ZNF581 – Zinc finger protein 581 in Homo sapiens [Q9P0T4]

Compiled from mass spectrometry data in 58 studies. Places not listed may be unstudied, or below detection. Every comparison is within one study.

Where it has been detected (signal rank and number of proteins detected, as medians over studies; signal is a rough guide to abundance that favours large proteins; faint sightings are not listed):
  gastric cancer cell lines | #2900 of 7500 (1 study)
  SK-MEL-28 cells | #3500 of 11000 (1 study)
  MEG-01 cells | #3200 of 7400 (1 study)
  Merkel cell carcinoma xenograft tumor (Homo sapiens with Mus musculus) | #4700 of 11000 (1 study)
  OV231 cells | #3900 of 7200 (1 study)
  T-REx-293 cells | #4400 of 8900 (1 study)
  D283 Med cells | #4700 of 9600 (1 study)
  A375 cells | #4300 of 7400 (2 studies, 4000 to 4600)
  induced pluripotent stem cells | #4500 of 7900 (5 studies, 3200 to 6500)
  MD55A3 cells | #4600 of 7700 (1 study)
  PEO1 cells | #4200 of 6300 (1 study)
  1BR3-hTERT cells | #4600 of 7400 (1 study)
  K562 cells | #4700 of 7700 (3 studies, 4500 to 5100)
  RKO cells | #4500 of 7000 (1 study)
  SH-SY5Y cells | #4700 of 7500 (1 study)
  HEK293 cells | #5200 of 8900 (5 studies, 3000 to 6700)
  Flp-In 293 cells | #5000 of 7700 (1 study)
  HAP1 cells | #5300 of 7800 (2 studies, 4600 to 5900)
  JJN-3 cells | #5600 of 8400 (1 study)
  trophectoderm-like cells | #5800 of 8600 (1 study)
  iPSC-derived cardiomyocytes | #6600 of 11000 (1 study)
  LS180 cells | #6700 of 11000 (1 study)
  HCT116 cells | #6100 of 9000 (1 study)
  PSN1 cells | #6100 of 8900 (1 study)
  MDA-MB-468 cells | #6800 of 11000 (1 study)
  Huh7 cells | #7000 of 10000 (2 studies, 6400 to 7500)

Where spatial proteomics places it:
  nucleus | NCI-H1568 cells, NCI-H1975 cells, NCI-H2009 cells, HEK293 cells
  nucleus, including speckles | HCC827 cells, MCF7 cells

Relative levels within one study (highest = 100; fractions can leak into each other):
  bone cancer cell lines 100, haematopoietic and lymphoid cancer cell lines 94, prostate cancer cell lines 93, autonomic ganglia cancer cell lines 83, down to central nervous system cancer cell lines 30
  MDA-MB-157 cells 100, CAL-51 cells 73, BT-20 cells 65, HCC1419 cells 62, down to T47D cells 22
  SUM185PE cells 100, HCC1937 cells 76, BT-549 cells 66, HCC1599 cells 64, down to MDA-MB-231 cells 37
  697 cells 100, COG-LL-394h cells 97, REH cells 96, MN-60 cells 95, down to COG-LL-356h cells 45
  fractions of neural stem cells: nucleus 100, whole 42, cytosol 19

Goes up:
  human HEK293 wild-type cells | hypoxia (1% O2, 1 week) vs normoxia (21% O2) | 2.7x (n=3)
  human HEK293T cells | MG132 vs DMSO in cysteine-free medium | 1.6x (n=4)
  human HMC3 microglial cells | narciclasine (24 h) vs DMSO | 2.2x (n=3)
  human HMC3 microglial cells | Torin2 (24 h) vs DMSO | 1.6x (n=3)
  human IMR90 lung fibroblasts | 8 uM Bortezomib (4 h) vs untreated, proliferative cells | 1.5x (n=4)
  human Ff-I01 iPSCs differentiated into hepatocyte-like cells in 2D culture | day 4 of differentiation vs day 0 iPSCs | 1.9x (n=2)
  human Ff-I01 iPSCs differentiated into hepatocyte-like cells in 2D culture | day 7 of differentiation vs day 0 iPSCs | 2.1x (n=3)
  human Ff-I01 iPSCs differentiated into hepatocyte-like cells in 2D culture | day 11 of differentiation vs day 0 iPSCs | 1.4x (n=3)

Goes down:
  primary B cells isolated from human peripheral blood and cultured | EBV infection (2 days) vs uninfected | 1.4x (n=3)
  primary B cells isolated from human peripheral blood and cultured | EBV infection (4 days) vs uninfected | 2.3x (n=3)
  primary B cells isolated from human peripheral blood and cultured | EBV infection (7 days) vs uninfected | 2.4x (n=3)
  primary B cells isolated from human peripheral blood and cultured | EBV infection (14 days) vs uninfected | 2.4x (n=3)
  primary B cells isolated from human peripheral blood and cultured | EBV infection (28 days) vs uninfected | 2.5x (n=3)
  proliferative early-passage human IMR90 lung fibroblasts | serum starvation (0.01% FBS, 1 day) vs complete medium | quantified only in untreated (n=3)
  human hiPSC-derived Ngn2-induced neurons vs human hiPSCs | Ngn2-induced neurons (18 days) vs hiPSCs | 8.6x (n=2)
  human iPSC-derived cells carrying doxycycline-inducible NGN2, cultured feeder-free | day 7 of neuronal induction vs undifferentiated iPSCs | 2.2x (n=3)
  human iPSC-derived cells carrying doxycycline-inducible NGN2, cultured feeder-free | day 14 of neuronal induction vs undifferentiated iPSCs | 1.9x (n=3)
  human iPSC-derived endothelial cells vs human induced pluripotent stem cells | iPSC-derived endothelial cells (day 21) vs undifferentiated iPSCs | quantified only in iPSC (n=3)
  human induced pluripotent stem cells differentiated into keratinocytes in culture | day 17 of differentiation vs day 0 | 1.8x (n=5)
  human LNCaP cells | compound T (48 h) vs DMSO | 1.6x (n=3)
  human MDA-MB-231 breast cancer cells | palbociclib (7 days) vs DMSO, in serum-containing medium | 2.8x (n=2)
  human MDA-MB-231 breast cancer cells | palbociclib (7 days) vs DMSO, serum-free medium for the last 24 h | 2x (n=3)
  human PANC-1 pancreatic cancer cells | RMC-7977 (168 h) vs DMSO | 2.3x (n=3)
  human SH-SY5Y neuroblastoma cells | differentiation for 10 days vs undifferentiated, wild type | 1.5x (n=3)
  human naive pluripotent stem cells differentiated in 2D culture toward trophectoderm | 2% DMSO vs N2B27 medium without DMSO | 2x
  chromatin fraction of human U2OS ARH3 knockout cells | olaparib vs DMSO, both ARH3 knockout with 90 min H2O2 | 1.6x (n=4)

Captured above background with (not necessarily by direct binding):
  anti-Strep pull-downs from human HEK293 Flp-In T-REx cells inducibly expressing SH-tagged bait | SH-SZT2 pull-down (starved) vs SH-GFP pull-down | quantified only in SZT2 starved (n=6)
  native mononucleosome chromatin immunoprecipitates from human HEK293T cells | VPS72 antibody IP vs GFP antibody IP | quantified only in VPS72 IP (n=2)

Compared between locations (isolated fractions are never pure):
  Homo sapiens CD4+ T cells | nucleus vs cytosol, resting cells | 3.5x higher (n=3)
  Homo sapiens | HUVECs vs iPSCs | quantified only in iPSC (n=3)
  human neural stem cells | nucleus vs whole cell input | 2.2x higher (n=4)
  human neural stem cells | nucleus vs cytosol | 5.2x higher (n=4)

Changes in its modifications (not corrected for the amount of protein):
  S168 phosphorylation (Q9P0T4): human BL-2 Burkitt lymphoma cells | 30 min anti-IgM stimulation vs unstimulated, both with DMSO solvent | 2.5x lower (n=2)